# Atf3 (Cyclic AMP-dependent transcription factor ATF-3) in Mus musculus [Q60765]

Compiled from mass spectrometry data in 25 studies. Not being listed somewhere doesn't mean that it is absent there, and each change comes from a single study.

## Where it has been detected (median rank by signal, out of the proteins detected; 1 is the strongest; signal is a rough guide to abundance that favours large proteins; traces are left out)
- RAW264.7 cells: rank 1600 of 2800 (1 study)
- cultured microglia: rank 3300 of 7000 (1 study)
- bone marrow-derived macrophages: rank 3200 of 6400 (4 studies, 2500 to 4900)
- CD4+ T cells: rank 3300 of 6600 (2 studies, 2200 to 4400)
- BV-2 cells: rank 4100 of 8100 (1 study)
- cortical neurons: rank 4600 of 8600 (1 study)
- J774A.1 cells: rank 4000 of 5900 (1 study)
- IMG microglial cells: rank 4600 of 7700 (2 studies, 4100 to 5000)
- immortalized bone marrow-derived macrophages: rank 4200 of 6300 (1 study)
- embryonic fibroblasts: rank 4500 of 7200 (2 studies, 3700 to 5400)
- hepatoma cells: rank 5800 of 8600 (1 study)

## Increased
- CD3/CD28 stimulation for 48 h vs not stimulated, Foxk1 knockout [CD8+ T cells from wild-type mice]: quantified only in KO 48 h (n=4)
- 4.5 h anti-CD3 restimulation vs IL-2 only, wild type [in vitro activated cytotoxic T lymphocytes from mouse, maintained in IL-2]: 3.5-fold (n=4)
- anti-CD3 restimulation (4.5 h) vs IL-2 maintained unstimulated, both untreated [mouse cytotoxic T lymphocytes (CD8+ effector T cells) expanded in culture]: 3-fold (n=4)
- CYLD-deficient vs wild-type, day 4 of reprogramming [mouse embryonic fibroblasts and early iPSC colonies during reprogramming with Yamanaka factors]: quantified only in KO day 4 (n=3)
- 200 nM halofuginone (5 h) vs untreated, in eIF2α A/A cells [mouse embryonic fibroblasts with non-phosphorylatable eIF2α (S51A, A/A)]: 1.7-fold (n=2)
- cyclopiazonic acid (36 h) vs untreated [cranial motor neurons induced from mouse embryonic stem cells]: 1.8-fold (n=2)
- 6-AN/Cys@ZIF-8 (24 h) vs untreated [mouse Hepa1-6 hepatoma cells]: 5.1-fold (n=4)
- LPS (24 h) vs untreated, in wild type cells [immortalized adult-derived mouse microglial (IMG) cells]: 1.8-fold (n=3)
- LPS (24 h) vs untreated, in Kdm5b knockout cells [immortalized adult-derived mouse microglial (IMG) cells]: 1.7-fold (n=3)
- cerulein-induced acute pancreatitis vs sham [pancreas of mice]: quantified only in AP (n=6)
- 24 h 2D culture of primary hepatocytes vs whole liver [primary hepatocytes isolated from liver of adult male C57BL/6NTac mice and 2D-cultured vs liver of adult male C57BL/6NTac mice]: quantified only in Cultured 24 h (n=8)
- Psmb7 knockout vs ROSA control knockout, untreated [RAW264.7-Dox-Cas9 mouse macrophage cells with Cas9 induced by doxycycline]: 1.8-fold (n=3)
- Psmb7 knockout vs ROSA control knockout, both stimulated with LPS [RAW264.7-Dox-Cas9 mouse macrophage cells with Cas9 induced by doxycycline]: 1.9-fold (n=3)

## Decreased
- cycloheximide vs none, during 4.5 h anti-CD3 restimulation, Usp30 knockout [in vitro activated cytotoxic T lymphocytes from mouse, maintained in IL-2]: 2.9-fold (n=4)

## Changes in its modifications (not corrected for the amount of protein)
- T162 phosphorylation (Q60765): HBSS starvation (1 h) vs fed DMEM, in ULK1-re-expressing cells [ULK1/ULK2 double knockout mouse embryonic fibroblasts]: 2.3-fold lower (n=5)